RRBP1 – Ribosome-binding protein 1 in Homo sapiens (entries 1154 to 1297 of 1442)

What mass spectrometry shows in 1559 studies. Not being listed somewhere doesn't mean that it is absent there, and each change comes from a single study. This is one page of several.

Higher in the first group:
* human SEM B-cell acute lymphoblastic leukemia cells carrying an auxin-inducible degron on CTCF; CTCF degradation by IAA (48 h) vs untreated: 2.1x (n=3)
* human SH-SY5Y neuroblastoma cells; FT671 vs DMSO, undifferentiated: 1.7x (n=3)
* human SH-SY5Y neuroblastoma cells; retinoic acid in 10% FBS for 6 days vs undifferentiated: 3.4x (n=3)
* human SH-SY5Y neuroblastoma cells; retinoic acid then retinoic acid plus TPA in 10% FBS for 6 days vs undifferentiated: 3.1x (n=3)
* human SH-SY5Y neuroblastoma cells; retinoic acid in 3% FBS for 6 days vs undifferentiated: 1.9x (n=3)
* human SH-SY5Y neuroblastoma cells; retinoic acid then retinoic acid plus TPA in 3% FBS for 6 days vs undifferentiated: 1.9x (n=3)
* full-thickness skin biopsies from leg wounds of healthy older adults; 7 days after wounding vs 1 day after wounding: 1.4x (n=14)
* patient-derived SU-DIPGXIII diffuse midline glioma cells; FB23-2 (8 µM, 24 h) vs DMSO: 1.5x (n=3)
* human SW620 colorectal adenocarcinoma cells; Pladienolide B (1.5 nM, 48 h) vs untreated: 1.4x (n=3)
* human THP-1 monocytic cells; 40 nM bis-HTE-dd-cGAMP for 18 h vs untreated: 1.5x (n=4)
* serum-free conditioned medium from PMA-differentiated human THP-1 macrophages; M1 polarisation (IFN-γ and LPS) vs unpolarised M0: 1.7x (n=3)
* PMA-differentiated human THP-1 macrophages vs human THP-1 cells; PMA-differentiated M0 macrophages vs undifferentiated THP-1 monocytes: 1.6x (n=3)
* human TOV-112D ovarian cancer cells treated with transfection reagent; tRNALeu(TAA) transfection vs no tRNA, both with 100 nM camptothecin: 1.7x (n=3)
* uterine fibroid tissue from women undergoing surgery vs uterine myometrium tissue from women undergoing surgery for uterine fibroids; fibroid vs myometrium: 1.4x (n=39)
* human VCaP prostate cancer cells after 2 days in hormone-deprived medium; 1 nM R1881 for 14 h vs DMSO: 1.6x (n=3)
* human VCaP prostate cancer cells after 2 days in hormone-deprived medium; 1 nM R1881 for 28 h vs DMSO: 2.5x (n=3)
* human WERI-RB1 retinoblastoma cells; etoposide-resistant WERI-ETOR vs parental WERI-RB1: 1.6x (n=5)

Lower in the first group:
* human 22Rv1 prostate cancer cells vs human RWPE-1 benign prostate epithelial cells; 22Rv1 prostate cancer cells vs benign RWPE-1 cells, both in MEM: 2x (n=3)
* human A549 lung carcinoma cells (lysate); actinomycin D + nutlin-3a vs untreated: 1.5x (n=3)
* primary human brain microvascular endothelial cells; paraquat (100 µM, 24 h) vs untreated: 2.4x (n=3)
* brain organoids derived from human induced pluripotent stem cells; prototypic OROV BeAn infection vs mock: 1.8x (n=3)
* brain organoids derived from human induced pluripotent stem cells; novel reassortant OROV infection vs mock: 1.9x (n=3)
* human Calu-3 cells; SARS-CoV-2 infection (24 h) vs mock: 1.3x (n=3)
* human cerebral organoids derived from stem cells; day 25 vs day 0 of differentiation: 1.4x (n=4)
* human cerebral organoids derived from stem cells; day 43 vs day 0 of differentiation: 1.6x (n=4)
* human cerebral organoids derived from stem cells; day 70 vs day 0 of differentiation: 1.7x (n=4)
* human cerebral organoids derived from stem cells; day 120 vs day 0 of differentiation: 1.7x (n=4)
* cortical neurons differentiated from human induced pluripotent stem cells vs neural progenitor cells differentiated from human induced pluripotent stem cells; neurons vs neural progenitor cells: 2.1x (n=6)
* 10-week cortical organoids differentiated from human induced pluripotent stem cells vs human induced pluripotent stem cells (UCLiOO017-A-1 line); cortical organoids (IDMA medium) vs undifferentiated iPSCs: 20x (n=3)
* 10-week cortical organoids differentiated from human induced pluripotent stem cells vs human induced pluripotent stem cells (UCLiOO017-A-1 line); cortical organoids (BrainPhys medium) vs undifferentiated iPSCs: 28x (n=3)
* human neural stem cells differentiated in culture for 14 days vs human neural stem cells in culture; 14 days of differentiation (PBS) vs undifferentiated: 2.4x (n=3)
* human neocortex-derived neuroepithelial stem cell cultures; 30 days of differentiation vs undifferentiated stem cells: 6x (n=3)
* human neocortex-derived neuroepithelial stem cell cultures; 60 days of differentiation vs undifferentiated stem cells: 9.2x (n=3)
* human neocortex-derived neuroepithelial stem cell cultures; 90 days of differentiation vs undifferentiated stem cells: 6x (n=3)
* human neocortex-derived neuroepithelial stem cell cultures; 120 days of differentiation vs undifferentiated stem cells: 6x (n=2)
* embryoid bodies differentiated from human H9 embryonic stem cells vs human H9 embryonic stem cells; embryoid body differentiation vs undifferentiated stem cells: 1.4x (n=3)
* FACS-sorted erythroid cells from in vitro differentiation of human CD34+ hematopoietic stem and progenitor cells; polychromatophilic stage vs late basophilic stage: 1.5x (n=4)
* microdissected parenchymal regions of pancreas from pancreatic ductal adenocarcinoma patients; neoplastic parenchyma vs histologically healthy acinar parenchyma: 3.2x (n=9)
* nuclear fraction of primary human foreskin fibroblasts; HSV-1 RF (3 h) vs mock: 1.9x (n=3)
* patient-derived human glioblastoma stem cells; LAMP2A knockdown vs control: 1.7x (n=4)
* culture medium of human HaCaT keratinocytes; V8 protease (24 h) vs vehicle control: 2.4x (n=5)
* human HCT116 colorectal cancer cells; BRG1 knockout after 8 months vs early time point: 1.5x (n=2)
* crude chromatin fraction of human HEK293 cells; heat shock vs control: 1.6x (n=3)
* human HEK293 cells; BI03058451 (1 µM, 24 h) vs DMSO: 4.5x (n=3)
* human HEK293 cells; cycloheximide (100 µg/ml, 24 h) vs DMSO: 3.9x (n=3)
* human HEK293 cells; CC-885 (1 µM, 24 h) vs DMSO: 4x (n=3)
* human HEK293 cells; COX6B1 knockout vs wild type: 1.9x (n=3)
* human HEK293T cells; DMAC1 knockout vs wild type: 1.8x (n=3)
* human hematopoietic stem cells cultured ex vivo; day 11 vs day 7 of culture: 12x (n=4)
* differentiated human HepaRG hepatocyte-like cells; low-dose deoxynivalenol vs DMSO vehicle: 1.5x (n=4)
* differentiated human HepaRG hepatocyte-like cells; middle-dose deoxynivalenol vs DMSO vehicle: 1.7x (n=4)
* differentiated human HepaRG hepatocyte-like cells; high-dose deoxynivalenol vs DMSO vehicle: 1.8x (n=4)
* hepatic progenitor cells (day 9 of differentiation) derived from human embryonic stem cells; HNF4A DNA-binding domain deletion vs wild type, at day 9: 1.6x (n=4)
* human HFF-1 foreskin fibroblasts; HCMV infection (72 h) vs mock, in ZAP knockout cells: 1.6x (n=4)
* human HMC3 microglial cells; narciclasine (24 h) vs DMSO: 2.4x (n=3)
* human HMC3 microglial cells; Torin2 (24 h) vs DMSO: 1.8x (n=3)
* human Huh7 hepatoma cells; SARS-CoV infection (24 h) vs mock: 1.6x (n=3)
* human Huh7 hepatoma cells; SARS-CoV infection (48 h) vs mock: 1.5x (n=3)
* human hiPSC-derived Ngn2-induced neurons vs human hiPSCs; Ngn2-induced neurons (18 days) vs hiPSCs: 2.1x (n=2)
* H9 human embryonic stem cells differentiating into induced neurons by NGN2 induction; day 1 vs day 0 of neuronal differentiation: 1.5x (n=2)
* H9 human embryonic stem cells differentiating into induced neurons by NGN2 induction; day 2 vs day 0 of neuronal differentiation: 1.6x (n=2)
* H9 human embryonic stem cells differentiating into induced neurons by NGN2 induction; day 4 vs day 0 of neuronal differentiation: 1.8x (n=2)
* H9 human embryonic stem cells differentiating into induced neurons by NGN2 induction; day 6 vs day 0 of neuronal differentiation: 2.3x (n=2); this study has 3 more such comparisons
* human iPSC-derived NGN2-induced glial-free excitatory neurons (igNeurons) differentiated from iPSCs; 9 days of differentiation vs undifferentiated iPSCs: 3.7x (n=3)
* human iPSC-derived NGN2-induced glial-free excitatory neurons (igNeurons) differentiated from iPSCs; day 40 neurons vs undifferentiated iPSCs: 7.5x (n=3)
* human iPSC-derived cells carrying doxycycline-inducible NGN2, cultured feeder-free; day 7 of neuronal induction vs undifferentiated iPSCs: 3.7x (n=3)
* human iPSC-derived cells carrying doxycycline-inducible NGN2, cultured feeder-free; day 14 of neuronal induction vs undifferentiated iPSCs: 8.5x (n=3)
* human induced pluripotent stem cells 201B7 vs human dermal fibroblasts HDF1388 in culture; iPSC 201B7 vs parental dermal fibroblasts: 3.4x (n=3)
* human iPSC-derived cardiomyocytes; day 60 vs day 5 of maturation, wild type: 2.9x (n=3)
* human iPSC-derived cardiomyocytes; day 60 vs day 5 of maturation, cTnC D65A mutant: 1.9x (n=3)
* human KOLF2.1J iPSCs differentiated into neurons in culture; day 7 of neuronal differentiation vs undifferentiated iPSCs: 2.7x (n=5)
* human KOLF2.1J iPSCs differentiated into neurons in culture; day 10 of neuronal differentiation vs undifferentiated iPSCs: 5.5x (n=5)
* human KOLF2.1J iPSCs differentiated into neurons in culture; day 14 of neuronal differentiation vs undifferentiated iPSCs: 9.1x (n=5)
* human KOLF2.1J iPSCs differentiated into neurons in culture; day 21 of neuronal differentiation vs undifferentiated iPSCs: 9.6x (n=5)
* human KOLF2.1J iPSCs differentiated into neurons in culture; day 28 of neuronal differentiation vs undifferentiated iPSCs: 11x (n=5)
* human NGN3-inducible iPSC-derived neurons (NGN3m line) differentiated in culture; day 5 vs day 3 of doxycycline-induced NGN3 differentiation: 1.7x (n=3)
* human K029A melanoma cells; chronic BRAF-inhibitor resistant vs parental, both DMSO-treated: 1.6x (n=3)
* human K562 chronic myeloid leukemia cells and their imatinib-resistant derivative ImR; imatinib-resistant ImR vs parental K562, both drug-free: 1.5x (n=4)
* immortalized human KM155C25 skeletal muscle satellite cells; differentiation day 1 (24 h) vs proliferating myoblasts (day -1): 1.4x (n=3)
* immortalized human KM155C25 skeletal muscle satellite cells; differentiation day 2 (48 h) vs proliferating myoblasts (day -1): 1.7x (n=3)
* immortalized human KM155C25 skeletal muscle satellite cells; differentiation day 3 (72 h) vs proliferating myoblasts (day -1): 1.7x (n=3)
* immortalized human KM155C25 skeletal muscle satellite cells; differentiation day 4 (96 h) vs proliferating myoblasts (day -1): 1.7x (n=3)
* early-stage non-small cell lung cancer tumours; large cell neuroendocrine carcinoma vs adenocarcinoma: 1.3x (n=10)
* human MDA-MB-231 triple-negative breast cancer cells; TR-57 (150 nM, 48 h) vs DMSO vehicle: 1.9x (n=11)
* WHO grade I meningioma tumour tissue from patients; formalin-fixed paraffin-embedded vs fresh frozen preservation: 1.9x (n=8)
* human MO3.13 oligodendroglial cell line; PMA vs untreated: 2.4x (n=3)
* mitochondria isolated from human MOLM-13 Cas9-expressing leukemia cells; COX4I1 sgRNA vs control sgRNA: 1.5x (n=3)
* human iPSC-derived patterned motor neurons; differentiation time point 10 vs time point 1: 2.2x (n=2)
* human NCI-H510 small cell lung cancer cells with doxycycline-inducible ONECUT2; ONECUT2 induction with doxycycline vs uninduced: 1.7x (n=4)
* human NCI-H929 multiple myeloma cells; KANSL2 overexpression vs empty-vector control: 1.4x (n=4)
* neural progenitor cells differentiated from human induced pluripotent stem cells vs human induced pluripotent stem cells; neural progenitor cells vs pluripotent stem cells: 2.9x (n=6)
* 3D neural stem cell spheroids derived from human SBAD2 iPSCs by neural induction vs human SBAD2 induced pluripotent stem cells; day 21 neural stem cells vs day 0 iPSCs: 41x (n=5)
* human OE33 oesophageal adenocarcinoma cells; radioresistant OE33R vs parental radiosensitive OE33P: 1.8x (n=4)
* human oocytes; in vivo matured MII vs germinal vesicle stage: 4.5x (n=12)
* human OV231 ovarian cancer cells; wheldone (1 µM, 24 h) vs DMSO: 2x (n=3)
* formalin-fixed paraffin-embedded pancreas tissue from people; acinar cell carcinoma vs normal: 2.3x (n=9)
* formalin-fixed paraffin-embedded pancreas tissue from people; pancreatoblastoma vs normal: 6.7x (n=9)
* formalin-fixed paraffin-embedded pancreas tissue from people; pancreatic ductal adenocarcinoma vs normal: 6.4x (n=9)
* formalin-fixed paraffin-embedded pancreas tissue from people; pancreatoblastoma vs acinar cell carcinoma: 2.9x (n=10)
* human ReNcell neural stem cells differentiated into neurons; day 3 vs day 0 of neuronal induction, 3D culture: 1.4x (n=2)
* human ReNcell neural stem cells differentiated into neurons; day 8 vs day 0 of neuronal induction, 3D culture: 1.8x (n=2)
* human ReNcell neural stem cells differentiated into neurons; day 18 vs day 0 of neuronal induction, 3D culture: 2.6x (n=2)
* human induced pluripotent stem cell-derived retinal pigment epithelium monolayers; 48 h after enzymatic dissociation vs undissociated monolayer: 1.3x (n=3)
* human SH-SY5Y neuroblastoma cells; differentiated vs undifferentiated, wild type: 1.8x (n=3)
* sonicate fluid from arthroplasty components removed at revision surgery from people; periprosthetic joint infection vs non-infectious arthroplasty failure: 3.6x (n=24)
* human pluripotent stem cells differentiating into cerebral organoids; 4 days vs 0 min of differentiation: 1.3x (n=4)
* human pluripotent stem cells differentiating into cerebral organoids; 8 days vs 0 min of differentiation: 1.5x (n=4)
* culture supernatant of human THP-1 cells; TNF plus cycloheximide (24 h) vs before treatment: 2.1x (n=4)
* PMA-differentiated human THP-1 macrophages; MVA infection (12 h) vs mock-infected (12 h): 1.3x (n=2)
* extracellular vesicles from human U266 multiple myeloma cells vs extracellular vesicles from human MM.1s multiple myeloma cells; U266 EVs vs MM.1s EVs: 13x (n=3)
* human U-2 OS osteosarcoma cells; 32 °C vs 37 °C in CPSF6 knockdown cells: 1.5x (n=4)
* human U937 promonocytic cells; DON plus prostratin vs untreated: 1.4x (n=3)
* primary human umbilical vein endothelial cells (HUVEC) cultured in vitro; 1 mM glyoxal (48 h) vs untreated: 1.5x (n=4)

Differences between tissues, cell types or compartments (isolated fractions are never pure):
* Homo sapiens; embryonal carcinoma cells vs foreskin fibroblasts: 1.9x lower (n=3)
* Homo sapiens A549 cells; late vs early endosomes, infected without amphotericin B: 1.6x lower (n=3)
* Homo sapiens ascites; EV-rich SEC fraction vs bulk protein SEC fraction: 13x higher (n=12)
* Homo sapiens; blood outgrowth endothelial cells vs umbilical vein endothelial cells, both untreated: 1.7x higher (n=3)
* Homo sapiens culture medium; CAF secretome vs colorectal cancer cell secretome: 1.8x higher (n=9)
* Homo sapiens; cancer-associated fibroblasts vs cancer cell lines: 7.1x higher (n=3)
* Homo sapiens CD4+ T cells; nucleus vs cytosol, resting cells: 3.5x higher (n=3)
* Homo sapiens CD4+ T cells; membrane/organelle fraction vs cytosol, resting cells: 4.2x higher (n=3)
* FACS-sorted cells from human cerebral organoids carrying a DCX-YFP reporter; DCX-YFP high vs DCX-YFP negative cells, time point 1: 3.6x lower (n=3)
* Homo sapiens cultured cells; nucleus vs cytoplasm in mock-infected cells: 1.5x higher (n=4)
* conditioned medium of human DiFi colorectal cancer cells; exomeres vs extracellular vesicle pellet, 2D culture: 6.8x higher (n=3)
* conditioned medium of human DiFi colorectal cancer cells; supermeres vs extracellular vesicle pellet, 2D culture: 25x higher (n=3)
* Homo sapiens; embryonic stem cells vs foreskin fibroblasts: 2.8x lower (n=3)
* laser-capture microdissected formalin-fixed lung tissue from humans; epithelium overlying fibroblastic foci vs IPF alveoli: 1.8x higher (n=11)
* laser-microdissected epithelial cells from human fallopian tube lesions and high-grade serous carcinoma; FOXJ1-positive vs FOXJ1-negative epithelium: 1.7x lower (n=25)
* Homo sapiens; fibroblasts vs embryonic stem cells: 3.3x higher (n=3)
* Homo sapiens; fibroblastic focus vs adjacent alveoli: 2.1x higher (n=6)
* laser-capture microdissected formalin-fixed lung tissue from humans; fibroblastic foci vs IPF alveoli: 1.8x higher (n=12)
* Homo sapiens; fibroblasts vs iPSCs: 2.6x higher (n=3)
* Homo sapiens; foreskin fibroblasts vs H9 embryonic stem cells: 2.2x higher (n=3)
* Homo sapiens; foreskin fibroblasts vs HS980 embryonic stem cells: 2.1x higher (n=3)
* Homo sapiens foreskin fibroblasts; nuclear vs cytoplasmic fraction, mock-infected: 1.6x lower (n=3)
* Homo sapiens; tumor cell regions vs cancer-associated fibroblast regions: 1.7x higher (n=3)
* Homo sapiens HBMEC/ciB cells; plasma membrane vs crude membrane in HBMEC/ciB cells: 1.6x lower (n=3)
* Homo sapiens plasma membrane; HBMEC/ciB vs hCMEC/D3 plasma membrane: 1.8x lower (n=3)
* Homo sapiens hCMEC/D3 cells; plasma membrane vs crude membrane in hCMEC/D3 cells: 2x lower (n=3)
* human HEK293T cells expressing cleavable epitope-tagged REEP5; microsomes vs cell lysate: 2.4x higher (n=3)
* human HEK293T cells expressing cleavable epitope-tagged SEC61b; microsomes vs cell lysate: 2.2x higher (n=3)
* Homo sapiens; hepatic stellate cells vs hepatocytes: 2.6x lower (n=3)
* Homo sapiens; HepG2 cells vs PH5CH hepatocytes: 3.9x higher (n=3)
* Homo sapiens; Huh-7 Lunet hepatoma cells vs HEK293 cells: 8.1x higher (n=4)